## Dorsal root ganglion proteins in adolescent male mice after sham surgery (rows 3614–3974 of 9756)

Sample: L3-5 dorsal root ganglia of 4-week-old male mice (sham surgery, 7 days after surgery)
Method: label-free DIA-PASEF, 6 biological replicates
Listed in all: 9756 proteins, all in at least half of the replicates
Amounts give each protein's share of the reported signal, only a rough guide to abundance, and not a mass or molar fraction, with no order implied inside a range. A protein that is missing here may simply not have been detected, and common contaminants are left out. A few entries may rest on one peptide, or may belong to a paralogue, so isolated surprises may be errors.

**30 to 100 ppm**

| gene name | description |
| --- | --- |
| Aamdc | Mth938 domain-containing protein |
| Aars2 | Alanine--tRNA ligase, mitochondrial |
| Abcb7 | Iron-sulfur clusters transporter ABCB7, mitochondrial |
| Adgrl3 | Adhesion G protein-coupled receptor L3 |
| Agfg2 | Arf-GAP domain and FG repeat-containing protein 2 |
| Ahsa2 | Activator of 90 kDa heat shock protein ATPase homolog 2 |
| Akap2 |  |
| Akr1b8 | Aldose reductase-related protein 2 |
| Akt3 | RAC-gamma serine/threonine-protein kinase |
| Aldh1a2 | Retinal dehydrogenase 2 |
| Alg5 | Dolichyl-phosphate beta-glucosyltransferase |
| Alkbh3 | Alpha-ketoglutarate-dependent dioxygenase alkB homolog 3 |
| Amdhd2 | N-acetylglucosamine-6-phosphate deacetylase |
| Aoc2/Aoc3 | Amine oxidase [copper-containing] 2 |
| Ap3s2 | AP-3 complex subunit sigma-2 |
| Araf | Serine/threonine-protein kinase A-Raf |
| Arfgap3 | ADP-ribosylation factor GTPase-activating protein 3 |
| Arhgap35 | Rho GTPase-activating protein 35 |
| Arhgef12 | Rho guanine nucleotide exchange factor 12 |
| Armc8 | Armadillo repeat-containing protein 8 |
| Arxes1/Arxes2 | Adipocyte-related X-chromosome expressed sequence 1 |
| As3mt | Arsenite methyltransferase |
| Asb6 | Ankyrin repeat and SOCS box protein 6 |
| Atp11a | Phospholipid-transporting ATPase IH |
| Atrx | Transcriptional regulator ATRX |
| Bcl2 | Apoptosis regulator Bcl-2 |
| Bmp2k | BMP-2-inducible protein kinase |
| Bnip1 | Vesicle transport protein SEC20 |
| Bola1 | BolA-like protein 1 |
| Braf/Raf1 | Serine/threonine-protein kinase B-raf |
| C8a | Complement component C8 alpha chain |
| Calcoco1 | Calcium-binding and coiled-coil domain-containing protein 1 |
| Camk1/Camk1d | Calcium/calmodulin-dependent protein kinase type 1 |
| Casp3 | Caspase-3 |
| Cbl | E3 ubiquitin-protein ligase CBL |
| Ccser2 | Serine-rich coiled-coil domain-containing protein 2 |
| Cdc37l1 | Hsp90 co-chaperone Cdc37-like 1 |
| Cdk1/Cdk12/Cdk13/… | Cyclin-dependent kinase 1 |
| Cdk5rap2 | CDK5 regulatory subunit-associated protein 2 |
| Cdkn2aip | CDKN2A-interacting protein |
| Cds1/Cds2 | Phosphatidate cytidylyltransferase 1 |
| Celsr3 | Cadherin EGF LAG seven-pass G-type receptor 3 |
| Cep120 | Centrosomal protein of 120 kDa |
| Cert1 | Ceramide transfer protein |
| Cfap54 | Cilia- and flagella-associated protein 54 |
| Cgnl1 | Cingulin-like protein 1 |
| Chm | Rab proteins geranylgeranyltransferase component A 1 |
| Clns1a | Methylosome subunit pICln |
| Clstn1 | Calsyntenin-1 |
| Cmtr1 | Cap-specific mRNA (nucleoside-2'-O-)-methyltransferase 1 |
| Cnst | Consortin |
| Cntn2 | Contactin-2 |
| Cog8 | Conserved oligomeric Golgi complex subunit 8 |
| Cox15 | Heme A synthase COX15 |
| Cox7c | Cytochrome c oxidase subunit 7C, mitochondrial |
| Cpped1 | Serine/threonine-protein phosphatase CPPED1 |
| Crbn | Protein cereblon |
| Crnkl1 | Crooked neck-like protein 1 |
| Crp | C-reactive protein |
| Csnk2a2 | Casein kinase II subunit alpha' |
| Ctsc | Dipeptidyl peptidase 1 |
| Ctu2 | Cytoplasmic tRNA 2-thiolation protein 2 |
| Cwc15 | Spliceosome-associated protein CWC15 homolog |
| Ddx42 | ATP-dependent RNA helicase DDX42 |
| Dennd10 | DENN domain-containing protein 10 |
| Dglucy | D-glutamate cyclase, mitochondrial |
| Dhdh | Trans-1,2-dihydrobenzene-1,2-diol dehydrogenase |
| Dhps | Deoxyhypusine synthase |
| Dhx29 | ATP-dependent RNA helicase DHX29 |
| Dhx57 | Putative ATP-dependent RNA helicase DHX57 |
| Dlg2 | Disks large homolog 2 |
| Dnajc2 | DnaJ homolog subfamily C member 2 |
| Dock4 | Dedicator of cytokinesis protein 4 |
| Dop1b | Protein DOP1B |
| Dpagt1 | UDP-N-acetylglucosamine--dolichyl-phosphate N-acetylglucosaminephosphotransferase |
| Dpp10/Dpp6 | Inactive dipeptidyl peptidase 10 |
| Dpp6 | A-type potassium channel modulatory protein DPP6 |
| Dpp8 | Dipeptidyl peptidase 8 |
| Dpyd | Dihydropyrimidine dehydrogenase [NADP(+)] |
| Dr1 | Protein Dr1 |
| Drap1 | Dr1-associated corepressor |
| Dtymk | Thymidylate kinase |
| Efemp2 | EGF-containing fibulin-like extracellular matrix protein 2 |
| Ehbp1 | EH domain-binding protein 1 |
| Ehmt1 | Histone-lysine N-methyltransferase EHMT1 |
| Eif2b5 | Translation initiation factor eIF2B subunit epsilon |
| Ercc4 | DNA repair endonuclease XPF |
| Exoc5 | Exocyst complex component 5 |
| Exog | Nuclease EXOG, mitochondrial |
| Fam114a1 | Protein Noxp20 |
| Fam169a | Soluble lamin-associated protein of 75 kDa |
| Fam210a | Protein FAM210A |
| Fcho2 | F-BAR domain only protein 2 |
| Fetub | Fetuin-B |
| Fgfr1 | Fibroblast growth factor receptor 1 |
| Fgl2 | Fibroleukin |
| Fuca1 | Tissue alpha-L-fucosidase |
| Galnt2 | Polypeptide N-acetylgalactosaminyltransferase 2 |
| Gar1 | H/ACA ribonucleoprotein complex subunit 1 |
| Gcdh | Glutaryl-CoA dehydrogenase, mitochondrial |
| Gcsh | Glycine cleavage system H protein, mitochondrial |
| Gga1 | ADP-ribosylation factor-binding protein GGA1 |
| Glrx | Glutaredoxin-1 |
| Gmppa | Mannose-1-phosphate guanylyltransferase regulatory subunit alpha |
| Gnl2 | Nucleolar GTP-binding protein 2 |
| Gorasp1 | Golgi reassembly-stacking protein 1 |
| Gpam | Glycerol-3-phosphate acyltransferase 1, mitochondrial |
| Gpc4/Gpc6 | Glypican-4 |
| Gpc6 | Glypican-6 |
| Gramd1b | Protein Aster-B |
| Grin2c | Glutamate receptor ionotropic, NMDA 2C |
| Gtpbp4 | GTP-binding protein 4 |
| Gusb | Beta-glucuronidase |
| H2-Aa |  |
| Hars2 | Histidine--tRNA ligase, mitochondrial |
| Hdac6 | Protein deacetylase HDAC6 |
| Hectd1 | E3 ubiquitin-protein ligase HECTD1 |
| Hmgn5 | High mobility group nucleosome-binding domain-containing protein 5 |
| Hspbp1 | Hsp70-binding protein 1 |
| Igbp1 | Immunoglobulin-binding protein 1 |
| Inpp4a | Inositol polyphosphate-4-phosphatase type I A |
| Iqsec1 | IQ motif and SEC7 domain-containing protein 1 |
| Isca2 | Iron-sulfur cluster assembly 2 homolog, mitochondrial |
| Itga5 | Integrin alpha-5 |
| Itm2c | Integral membrane protein 2C |
| Jcad | Junctional cadherin 5-associated protein |
| Kctd10 | BTB/POZ domain-containing adapter for CUL3-mediated RhoA degradation protein 3 |
| Kctd3 | BTB/POZ domain-containing protein KCTD3 |
| Kif3c | Kinesin-like protein KIF3C |
| Kifbp | KIF-binding protein |
| Klhl22 | Kelch-like protein 22 |
| Lactb | Serine beta-lactamase-like protein LACTB, mitochondrial |
| Lamc3 | Laminin subunit gamma-3 |
| Las1l | Ribosomal biogenesis protein LAS1L |
| Lemd3 | Inner nuclear membrane protein Man1 |
| Lgals3bp | Galectin-3-binding protein |
| Limk2 | LIM domain kinase 2 |
| Llgl1 | Lethal(2) giant larvae protein homolog 1 |
| Lpcat1 | Lysophosphatidylcholine acyltransferase 1 |
| Lsm6 | U6 snRNA-associated Sm-like protein LSm6 |
| Lsm8 | U6 snRNA-associated Sm-like protein LSm8 |
| Lsp1 | Lymphocyte-specific protein 1 |
| Lyplal1 | Lysophospholipase-like protein 1 |
| Lzts2 | Leucine zipper putative tumor suppressor 2 |
| Magi3 | Membrane-associated guanylate kinase, WW and PDZ domain-containing protein 3 |
| Man1a2 | Mannosyl-oligosaccharide 1,2-alpha-mannosidase IB |
| Man1b1 | Endoplasmic reticulum mannosyl-oligosaccharide 1,2-alpha-mannosidase |
| Man2c1 | Alpha-mannosidase 2C1 |
| Mcm2 | DNA replication licensing factor MCM2 |
| Mdp1 | Magnesium-dependent phosphatase 1 |
| Mff | Mitochondrial fission factor |
| Mfsd10 | Major facilitator superfamily domain-containing protein 10 |
| Micos10 | MICOS complex subunit Mic10 |
| Mindy1 | Ubiquitin carboxyl-terminal hydrolase MINDY-1 |
| Mindy3 | Ubiquitin carboxyl-terminal hydrolase MINDY-3 |
| Mmp14 | Matrix metalloproteinase-14 |
| Mms19 | MMS19 nucleotide excision repair protein homolog |
| Mon2 | Protein MON2 homolog |
| Mospd2 | Motile sperm domain-containing protein 2 |
| Mrc2 | C-type mannose receptor 2 |
| Mrpl15 | Large ribosomal subunit protein uL15m |
| Mrpl22 | Large ribosomal subunit protein uL22m |
| Mrpl47 | Large ribosomal subunit protein uL29m |
| Mrps11 | Small ribosomal subunit protein uS11m |
| Mrps5 | Small ribosomal subunit protein uS5m |
| Mrps7 | Small ribosomal subunit protein uS7m |
| Msra | Mitochondrial peptide methionine sulfoxide reductase |
| Mtss1/Mtss2 | Protein MTSS 1 |
| Mxra8 | Matrix remodeling-associated protein 8 |
| Mycbp | c-Myc-binding protein |
| Mycbp2 | E3 ubiquitin-protein ligase MYCBP2 |
| Myl9 | Myosin regulatory light polypeptide 9 |
| Myo3b | Myosin-IIIb |
| Myo9b | Unconventional myosin-IXb |
| Nasp | Nuclear autoantigenic sperm protein |
| Nckipsd | NCK-interacting protein with SH3 domain |
| Ndufaf1 | Complex I intermediate-associated protein 30, mitochondrial |
| Nit1 | Deaminated glutathione amidase |
| Nkiras2 | NF-kappa-B inhibitor-interacting Ras-like protein 2 |
| Nkx2-5 | Homeobox protein Nkx-2.5 |
| Nln | Neurolysin, mitochondrial |
| Nlrx1 | NLR family member X1 |
| Noa1 | Nitric oxide-associated protein 1 |
| Nol11 | Nucleolar protein 11 |
| Nptx2 | Neuronal pentraxin-2 |
| Nrbp1 | Nuclear receptor-binding protein |
| Nrm | Nurim |
| Nt5c1a | Cytosolic 5'-nucleotidase 1A |
| Nt5c2 | Cytosolic purine 5'-nucleotidase |
| Ntmt1 | N-terminal Xaa-Pro-Lys N-methyltransferase 1 |
| Nubp1 | Cytosolic Fe-S cluster assembly factor NUBP1 |
| Nudt7 | Peroxisomal coenzyme A diphosphatase NUDT7 |
| Nudt9 | ADP-ribose pyrophosphatase, mitochondrial |
| Nup35 | Nucleoporin NUP35 |
| Osbpl10/Osbpl11 | Oxysterol-binding protein-related protein 10 |
| Osbpl8 | Oxysterol-binding protein-related protein 8 |
| P4htm | Transmembrane prolyl 4-hydroxylase |
| Pacsin3 | Protein kinase C and casein kinase II substrate protein 3 |
| Paf1 | RNA polymerase II-associated factor 1 homolog |
| Parvb | Beta-parvin |
| Pcnt | Pericentrin |
| Pdcl3 | Phosducin-like protein 3 |
| Pdk2 | [Pyruvate dehydrogenase (acetyl-transferring)] kinase isozyme 2, mitochondrial |
| Pdp1 | [Pyruvate dehydrogenase [acetyl-transferring]]-phosphatase 1, mitochondrial |
| Pdpk1 | 3-phosphoinositide-dependent protein kinase 1 |
| Pdzd8 | PDZ domain-containing protein 8 |
| Peg3 | Paternally-expressed gene 3 protein |
| Pelo | Protein pelota homolog |
| Pex11a | Peroxisomal membrane protein 11A |
| Pf4 | Platelet factor 4 |
| Pfdn5 | Prefoldin subunit 5 |
| Pfdn6 | Prefoldin subunit 6 |
| Phf10 | PHD finger protein 10 |
| Phospho1 | Phosphoethanolamine/phosphocholine phosphatase |
| Pik3c3 | Phosphatidylinositol 3-kinase catalytic subunit type 3 |
| Pip4p2 | Type 2 phosphatidylinositol 4,5-bisphosphate 4-phosphatase |
| Pla2g15 | Lysosomal phospholipase A and acyltransferase |
| Plcd3 | 1-phosphatidylinositol 4,5-bisphosphate phosphodiesterase delta-3 |
| Plgrkt | Plasminogen receptor (KT) |
| Pmvk | Phosphomevalonate kinase |
| Pnn | Pinin |
| Poglut3 | Protein O-glucosyltransferase 3 |
| Pou5f1 | POU domain, class 5, transcription factor 1 |
| Ppef1 | Serine/threonine-protein phosphatase with EF-hands 1 |
| Ppfibp1 | Liprin-beta-1 |
| Ppic | Peptidyl-prolyl cis-trans isomerase C |
| Ppih | Peptidyl-prolyl cis-trans isomerase H |
| Ppip5k1/Ppip5k2 | Inositol hexakisphosphate and diphosphoinositol-pentakisphosphate kinase 1 |
| Ppm1h | Protein phosphatase 1H |
| Ppp1r11 | E3 ubiquitin-protein ligase PPP1R11 |
| Ppp1r12b | Protein phosphatase 1 regulatory subunit 12B |
| Ppp1r37 | Protein phosphatase 1 regulatory subunit 37 |
| Ppp4c | Serine/threonine-protein phosphatase 4 catalytic subunit |
| Ppp6r1 | Serine/threonine-protein phosphatase 6 regulatory subunit 1 |
| Prcp | Lysosomal Pro-X carboxypeptidase |
| Prkce | Protein kinase C epsilon type |
| Psmb10 | Proteasome subunit beta type-10 |
| Psmg3 | Proteasome assembly chaperone 3 |
| Ptpn1 | Tyrosine-protein phosphatase non-receptor type 1 |
| Ptpra | Receptor-type tyrosine-protein phosphatase alpha |
| Ptpre | Receptor-type tyrosine-protein phosphatase epsilon |
| Rab23 | Ras-related protein Rab-23 |
| Rabl6 | Rab-like protein 6 |
| Rbm25 | RNA-binding protein 25 |
| Rbms3 | RNA-binding motif, single-stranded-interacting protein 3 |
| Rcor3 | REST corepressor 3 |
| Rela | Transcription factor p65 |
| Ret | Proto-oncogene tyrosine-protein kinase receptor Ret |
| Rigi | Antiviral innate immune response receptor RIG-I |
| Rmdn1 | Regulator of microtubule dynamics protein 1 |
| Rnf213 | E3 ubiquitin-protein ligase RNF213 |
| Rnf40 | E3 ubiquitin-protein ligase BRE1B |
| Rp2 | Protein XRP2 |
| Rpa2 | Replication protein A 32 kDa subunit |
| Rpa3 | Replication protein A 14 kDa subunit |
| Rptor | Regulatory-associated protein of mTOR |
| Rusf1 | RUS family member 1 |
| Scamp2 | Secretory carrier-associated membrane protein 2 |
| Scfd2 | Sec1 family domain-containing protein 2 |
| Scn10a/Scn11a/Scn9a | Sodium channel protein type 10 subunit alpha |
| Scn2b | Sodium channel regulatory subunit beta-2 |
| Scyl1 | N-terminal kinase-like protein |
| Sdr39u1 | Epimerase family protein SDR39U1 |
| Sepsecs | O-phosphoseryl-tRNA(Sec) selenium transferase |
| Serpina6 | Corticosteroid-binding globulin |
| Sez6l2 | Seizure 6-like protein 2 |
| Sf3b6 | Splicing factor 3B subunit 6 |
| Sharpin | Sharpin |
| Shmt1/Shmt2 | Serine hydroxymethyltransferase, cytosolic |
| Shtn1 | Shootin-1 |
| Slc12a4/Slc12a6 | Solute carrier family 12 member 4 |
| Slc1a5 | Neutral amino acid transporter B(0) |
| Slc25a17 | Peroxisomal membrane protein PMP34 |
| Slc25a46 | Mitochondrial outer membrane protein SLC25A46 |
| Slc29a1 | Equilibrative nucleoside transporter 1 |
| Slc35b3 | Adenosine 3'-phospho 5'-phosphosulfate transporter 2 |
| Slc44a3 | Choline transporter-like protein 3 |
| Slc66a2 | Solute carrier family 66 member 2 |
| Smarcd1 | SWI/SNF-related matrix-associated actin-dependent regulator of chromatin subfamily D member 1 |
| Smg7 | Nonsense-mediated mRNA decay factor SMG7 |
| Smoc2 | SPARC-related modular calcium-binding protein 2 |
| Smpd2 | Sphingomyelin phosphodiesterase 2 |
| Smtn | Smoothelin |
| Snx17 | Sorting nexin-17 |
| Snx33 | Sorting nexin-33 |
| Soat1 | Sterol O-acyltransferase 1 |
| Spryd4 | SPRY domain-containing protein 4 |
| Spta1 | Spectrin alpha chain, erythrocytic 1 |
| Srgap2 | SLIT-ROBO Rho GTPase-activating protein 2 |
| Ssrp1 | FACT complex subunit SSRP1 |
| Stag1 | Cohesin subunit SA-1 |
| Stat2 | Signal transducer and activator of transcription 2 |
| Stat5a/Stat5b | Signal transducer and activator of transcription 5A |
| Stat6 | Signal transducer and transcription activator 6 |
| Stau1 | Double-stranded RNA-binding protein Staufen homolog 1 |
| Stk25 | Serine/threonine-protein kinase 25 |
| Stk3/Stk4 | Serine/threonine-protein kinase 3 |
| Stk38/Stk38l | Serine/threonine-protein kinase 38 |
| Sts | Steryl-sulfatase |
| Stx17 | Syntaxin-17 |
| Stx18 | Syntaxin-18 |
| Sugp1 | SURP and G-patch domain-containing protein 1 |
| Sult1a1 | Sulfotransferase 1A1 |
| Suox | Sulfite oxidase, mitochondrial |
| Supt4h1a/Supt4h1b | Transcription elongation factor SPT4-A |
| Supv3l1 | ATP-dependent RNA helicase SUPV3L1, mitochondrial |
| Syn2 | Synapsin-2 |
| Syne3 | Nesprin-3 |
| Tacc2 | Transforming acidic coiled-coil-containing protein 2 |
| Taco1 | Translational activator of cytochrome c oxidase 1 |
| Tapt1 | Transmembrane anterior posterior transformation protein 1 |
| Tax1bp1 | Tax1-binding protein 1 homolog |
| Tbc1d5 | TBC1 domain family member 5 |
| Tbc1d9/Tbc1d9b | TBC1 domain family member 9 |
| Thbd | Thrombomodulin |
| Thbs1 | Thrombospondin-1 |
| Thoc7 | THO complex subunit 7 homolog |
| Timp2 | Metalloproteinase inhibitor 2 |
| Tkfc | Triokinase/FMN cyclase |
| Tmed1 | Transmembrane emp24 domain-containing protein 1 |
| Tmem106b | Transmembrane protein 106B |
| Tmem120a | Transmembrane protein 120A |
| Tmem126b | Complex I assembly factor TMEM126B, mitochondrial |
| Tmem205 | Transmembrane protein 205 |
| Tmem214 | Transmembrane protein 214 |
| Tmem38a | Trimeric intracellular cation channel type A |
| Tmem87a | Transmembrane protein 87A |
| Tmprss11b | Transmembrane protease serine 11B-like protein |
| Tnip2 | TNFAIP3-interacting protein 2 |
| Tnpo2 | Transportin-2 |
| Tns2 | Tensin-2 |
| Tp53bp1 | TP53-binding protein 1 |
| Trappc11 | Trafficking protein particle complex subunit 11 |
| Trappc12 | Trafficking protein particle complex subunit 12 |
| Trim32 | E3 ubiquitin-protein ligase TRIM32 |
| Trip10 | Cdc42-interacting protein 4 |
| Trip12 | E3 ubiquitin-protein ligase TRIP12 |
| Trmt5 | tRNA (guanine(37)-N(1))-methyltransferase |
| Trpv2 | Transient receptor potential cation channel subfamily V member 2 |
| Ttc23l | Tetratricopeptide repeat protein 23-like |
| Ttll7 | Tubulin polyglutamylase TTLL7 |
| U2surp | U2 snRNP-associated SURP motif-containing protein |
| Ubqln4 | Ubiquilin-4 |
| Uck2 | Uridine-cytidine kinase 2 |
| Vac14 | Protein VAC14 homolog |
| Vamp5 | Vesicle-associated membrane protein 5 |
| Vps33a | Vacuolar protein sorting-associated protein 33A |
| Vps35l | VPS35 endosomal protein-sorting factor-like |
| Vps36 | Vacuolar protein-sorting-associated protein 36 |
| Washc2 | WASH complex subunit 2 |
| Wdfy2 | WD repeat and FYVE domain-containing protein 2 |
| Wdr47 | WD repeat-containing protein 47 |
| Wdr82 | WD repeat-containing protein 82 |
| Xpo5 | Exportin-5 |
| Xrn2 | 5'-3' exoribonuclease 2 |
| Yars2 | Tyrosine--tRNA ligase, mitochondrial |
| Yipf4 | Protein YIPF4 |
| Zfand6 | AN1-type zinc finger protein 6 |
| Znf219 | Zinc finger protein 219 |
| Zrsr2 | U2 small nuclear ribonucleoprotein auxiliary factor 35 kDa subunit-related protein 2 |
| Zw10 | Centromere/kinetochore protein zw10 homolog |